CAR 4:0;DC

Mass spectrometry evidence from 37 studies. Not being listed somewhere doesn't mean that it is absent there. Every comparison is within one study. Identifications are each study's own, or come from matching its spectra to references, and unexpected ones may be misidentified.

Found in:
• blood plasma (Homo sapiens); 9 studies
• urine (Homo sapiens); 3 studies
• skeletal muscle (Bos taurus); 2 studies
• blood plasma (Mus musculus); 2 studies
• heart (Mus musculus); 2 studies
• liver (Mus musculus); 2 studies
• blood serum (Mus musculus); 2 studies
• right ventricle (Rattus norvegicus); 2 studies
• blood plasma (Canis lupus familiaris); 1 study
• feces (Canis lupus familiaris); 1 study
• melanoma xenograft tumor (Homo sapiens with Mus musculus); 1 study
• feces (Homo sapiens); 1 study
• CD8 CAR-T cells (Homo sapiens); 1 study
• blood serum (Homo sapiens); 1 study
• MDA-MB-453 cells (Homo sapiens); 1 study
• blood (Homo sapiens); 1 study
• A375 cells (Homo sapiens); 1 study
• A375-VR cells (Homo sapiens); 1 study
• red blood cells (Homo sapiens); 1 study
• liver (Macaca fascicularis); 1 study
• hepatic portal vein serum (Macaca fascicularis); 1 study
• feces (Mus musculus); 1 study
• kidney (Mus musculus); 1 study
• duodenum (Mus musculus); 1 study
• brain (Mus musculus); 1 study
• intestinal epithelial cells (Mus musculus); 1 study
• blood CD8+ T cells (Mus musculus); 1 study
• spleen and lymph node CD8+ T cells (Mus musculus); 1 study
• CAR-T cells (Mus musculus); 1 study
• spleen (Mus musculus); 1 study
• cerebral cortex (Mus musculus); 1 study
• small cell lung cancer cells (Mus musculus); 1 study
• feces (microbial community with Mus musculus); 1 study
• feces (microbial community with Homo sapiens); 1 study

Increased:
• LCT-MCT ketogenic diet vs control diet, in plasma of mice bearing WM3000 human melanoma xenografts: 2-fold (n=12)
• long-chain triglyceride ketogenic diet vs control diet, in plasma of mice bearing WM47 human melanoma xenografts: 1.5-fold (n=7)
• DCBI injury and hemorrhagic shock vs sham, 120 min after end of shock, in plasma of male Yorkshire swine: 6.5-fold (n=5)
• 7 Gy irradiation vs not irradiated, both after saline infusion, in stool of mice: 1.9-fold (n=4)
• 8 Gy irradiation vs not irradiated, both after saline infusion, in stool of mice: 1.6-fold (n=4)
• 10 Gy irradiation vs not irradiated, both after saline infusion, in stool of mice: 1.8-fold (n=4)
• 7 Gy irradiation vs not irradiated, both after iron dextran infusion, in stool of mice: 1.9-fold (n=4); this study has 3 more such comparisons
• ASCL1-high neuroendocrine floaters vs ASCL1-low non-neuroendocrine stickers, in small cell lung cancer cells derived from Rb1/Trp53 floxed (RP) mouse tumours: 2.7-fold (n=10)
• Berkeley sickle cell disease model vs wild type, in spleen of aged C57BL/6 mice: 2.6-fold (n=8)
• HbbTh3/+ beta-thalassemia model vs wild type, in spleen of aged C57BL/6 mice: 2-fold (n=9)

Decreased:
• transverse aortic constriction vs sham surgery, both on vehicle, in heart tissue of mice: 4.7-fold (n=4)
• Dars2 knockout vs control, both Dars2 fl/fl mice given tamoxifen, in intestinal epithelial cells from the proximal small intestine of adult Dars2 fl/fl mice: 7.5-fold (n=8)
• long-chain triglyceride ketogenic diet vs control diet, in WM3000 human melanoma xenograft tumors in mice: 1.7-fold (n=12)